**PURA (Purine rich element binding protein A) in Bos taurus**

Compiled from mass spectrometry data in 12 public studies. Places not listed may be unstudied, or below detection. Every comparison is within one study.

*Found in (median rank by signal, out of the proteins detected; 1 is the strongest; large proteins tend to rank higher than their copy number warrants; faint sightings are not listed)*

• anterior pituitary | rank 210 of 3800 (1 study)
• submandibular gland | rank 260 of 3100 (1 study)
• vitreous humor | rank 200 of 1200 (1 study)
• cerebral cortex | rank 440 of 1200 (1 study)
• kidney | rank 1200 of 5200 (1 study)
• testis | rank 1500 of 4400 (1 study)
• arcuate nucleus | rank 1600 of 4300 (1 study)
• peripheral blood lymphocytes | rank 1200 of 1900 (1 study)
• rumen epithelium | rank 1500 of 3000 (1 study)
• MDBK cells | rank 2000 of 3100 (1 study)
• MDBK cells (Bos taurus with Caprine alphaherpesvirus 1) | rank 2000 of 3100 (1 study)

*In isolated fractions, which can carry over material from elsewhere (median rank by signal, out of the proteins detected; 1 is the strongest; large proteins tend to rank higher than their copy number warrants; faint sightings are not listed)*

• vitreous humor, extracellular vesicles | rank 110 of 970 (1 study)
• oviduct, decellularized extracellular matrix | rank 370 of 2500 (1 study)
• ovarian cortex, decellularized extracellular matrix | rank 400 of 1900 (1 study)
• ovarian medulla, decellularized extracellular matrix | rank 520 of 2200 (1 study)
• endometrium, decellularized extracellular matrix | rank 510 of 1900 (1 study)

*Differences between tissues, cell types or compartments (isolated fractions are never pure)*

• endometrium vs oviduct [Bos taurus decellularized extracellular matrix]: 1.5× lower (n=10)
• outer cortex region 2 vs inner cortex [insoluble fraction of lens cortex fiber cells from bovine lenses]: 2× lower (n=4)